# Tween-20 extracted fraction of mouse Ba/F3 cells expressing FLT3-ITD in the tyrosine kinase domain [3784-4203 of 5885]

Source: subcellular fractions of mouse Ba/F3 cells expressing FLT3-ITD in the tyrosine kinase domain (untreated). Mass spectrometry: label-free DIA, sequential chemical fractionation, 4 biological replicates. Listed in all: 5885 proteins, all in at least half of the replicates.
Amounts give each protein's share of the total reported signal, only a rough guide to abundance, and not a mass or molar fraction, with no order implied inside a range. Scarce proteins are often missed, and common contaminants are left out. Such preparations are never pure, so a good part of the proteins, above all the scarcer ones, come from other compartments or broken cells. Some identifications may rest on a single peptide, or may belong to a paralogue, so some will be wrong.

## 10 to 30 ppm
* 1700021F05Rik
* Abca2
* Abcd1
* Abcd3
* Abcf3
* Abhd18
* Acat2
* Adam15
* Adipor1
* Afg3l2
* Akr1c12
* Akt1
* Alkbh3
* Alkbh6
* Ap5b1
* Aplf
* Appl1
* Appl2
* Arhgap10
* Arhgef6
* Arid2
* Armh1
* Armh3
* Atp6v0a2
* Auh
* Aurkaip1
* B4gat1
* Bnip3l
* Brd2
* Calcoco1
* Casp2
* Cbl
* Ccdc92b
* Ccnb1
* Cd300lf
* Cd3eap
* Cdc16
* Cdc42se2
* Cdca2
* Cdk4
* Cdk5
* Cdk5rap1
* Cdkn2aipnl
* Champ1
* Chic2
* Chmp1b1
* Chtf18
* Ciao3
* Clasp1
* Clasp2
* Cnot10
* Cnot3
* Cnot7
* Commd6
* Cst7
* Ctcf
* Cul4b
* Dap
* Daxx
* Dcakd
* Ddi2
* Ddx18
* Ddx41
* Ddx56
* Ddx60
* Dennd4b
* Dhx8
* Dip2b
* Dmap1
* Dnaaf5
* Dnajc16
* Dnajc17
* Ebna1bp2
* Ecm1
* Eef2k
* Eefsec
* Eif4e2
* Eif4enif1
* Elmsan1
* Eloa
* Elp3
* Emc3
* Eml3
* Eml4
* Ercc4
* Exoc5
* Exosc5
* Exosc7
* Fadd
* Faim
* Fbln1
* Fbxl15
* Fbxl20
* Fn1
* Foxk2
* Foxred1
* Fto
* Furin
* Fut7
* Fxyd5
* Gabarap
* Galk2
* Galnt2
* Gapt
* Gcnt1
* Gga2
* Glipr1
* Gnl1
* Gpat4
* Gtf3c1
* Gtf3c5
* Gzmc
* Hacd2
* Haus5
* Hdac3
* Hras
* Hspa14
* Ift20
* Il16
* Insr
* Ints1
* Ip6k1
* Ipo9
* Irgm1
* Kdm5b
* Kdm6a
* Khdc4
* Khnyn
* Kif16b
* Ksr1
* L1cam
* Lgals8
* Lig3
* Limk2
* Lmf2
* Lpcat1
* Lyz1
* Macf1
* Map2k4
* Marveld1
* Meaf6
* Med11
* Med24
* Med8
* Mettl14
* Mettl16
* Mettl8
* Mfn1
* Micall2
* Mkrn2
* Mlf2
* Mon1b
* Mov10
* Mrm1
* Mroh1
* Mrpl10
* Mrpl27
* Mrps24
* Mrps31
* Msto1
* Mt1
* Mt2
* Mtg2
* Mtmr12
* Mtmr14
* N4bp2
* Naa25
* Nbr1
* Ndufs5
* Nedd1
* Nemf
* Nfatc2
* Nfrkb
* Ngdn
* Nmi
* Noa1
* Npc1
* Npepl1
* Nrros
* Nsd2
* Nt5dc1
* Nudt12
* Nup188
* Nxpe5
* Oard1
* Ogfod2
* Orc5
* Osbpl2
* Papola
* Pds5b
* Pdxk
* Pi4k2b
* Pip4p1
* Pkn2
* Plaur
* Plcb3
* Plekhf2
* Polr1b
* Polr2d
* Polr2i
* Polr2j
* Ppp2cb
* Prmt3
* Psmg2
* Ptgr1
* Ptp4a1
* Rabep2
* Racgap1
* Relt
* Retreg2
* Rhbdf2
* Rin3
* Riok1
* Ripor1
* Rnf181
* Rpap3
* Rpp30
* Rptor
* Rsf1
* Rufy1
* Rufy2
* Rybp
* Sde2
* Sdsl
* Sec61b
* Selenok
* Senp6
* Serinc1
* Sfr1
* Sfswap
* Sh3bp1
* Sirt5
* Slc19a2
* Slc25a1
* Slc38a1
* Slc39a7
* Slc9a3r2
* Slu7
* Smarcd2
* Smim26
* Snx19
* Spc25
* Spint2
* Spryd7
* Srpra
* St3gal1
* Stambp
* Stat5a
* Stau1
* Syne1
* Synj1
* Szt2
* Taf3
* Taf7
* Tarbp1
* Tatdn1
* Tbc1d17
* Tbc1d20
* Tbc1d31
* Tdrd3
* Tgfbr1
* Tgoln2
* Tgs1
* Tiam1
* Tldc1
* Tmco6
* Tmem19
* Tmem63a
* Tmem9b
* Trappc6b
* Trim56
* Trpv4
* Twistnb
* Txndc9
* Ube2b
* Ube2o
* Unc119
* Upp1
* Usp15
* Usp25
* Utp18
* Uvrag
* Vps16
* Vps33a
* Vps53
* Wac
* Wdfy2
* Wnk1
* Wrnip1
* Xrcc1
* Yrdc
* Zdhhc13
* Zfand1
* Zfand2b
* Zmat2
* Znf271
* Znf622

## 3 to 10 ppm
* Aatf
* Abca7
* Ankmy2
* Aph1a
* Arfgef1
* Arhgap4
* Arhgap5
* Avl9
* Birc6
* Bmp1
* Brca1
* C2cd5
* Ccnl1
* Ccnt1
* Cirbp
* Cldnd1
* Cmip
* Cnot4
* Cnot6l
* Col1a1
* Cyld
* Dcaf1
* Ddx20
* Ddx28
* Diaph3
* Diexf
* Dnajb4
* Dnajc22
* Dpp9
* E2f4
* Eif4ebp1
* Elmod2
* Ercc6l
* Faap20
* Fam234a
* Fancd2
* Fastkd5
* Fbxo7
* Fcgr1
* FRRS1
* Gabarapl1
* Glmn
* Gmpr2
* Hacd3
* Haus3
* Hmbs
* Homer1
* Ints14
* Irf2bpl
* Jak3
* Kdm4c
* Kpna6
* Limd1
* Llgl1
* Lmtk2
* Lrch1
* Map2k3
* Map3k7
* Mblac2
* Med16
* Med4
* Mettl21A
* Mga
* Micos13
* Mrps14
* Mterf2
* Mtpap
* Nab2
* Nelfcd
* Nop14
* Nr2c1
* Nudt6
* Otud4
* Otud6b
* Parp3
* Pcmtd2
* Pfkfb3
* Pgm2l1
* Pitpnm1
* Ppp2r2d
* Prpf18
* Rab11fip1
* Rbm4b
* Recql
* Reep4
* Rmc1
* Rnf149
* Rnf213
* Rogdi
* Rrp9
* Rsrc1
* Rsrc2
* Sco1
* Sdhc
* Sema4c
* Sidt2
* Sirt4
* Slc17a5
* Slc25a20
* Slc30a7
* Slc35c1
* Slc39a6
* Snx8
* Sp1
* Sphk2
* Syngr1
* Sytl1
* Taf9
* Thumpd3
* Tkfc
* Trmt2a
* Ubash3b
* Uhrf1
* Uhrf2
* Usp8
* Usp9x
* Wbp4
* Wdr11
* Xxylt1
* Zc3h7a
* Znf148
* Znf330
* Znf609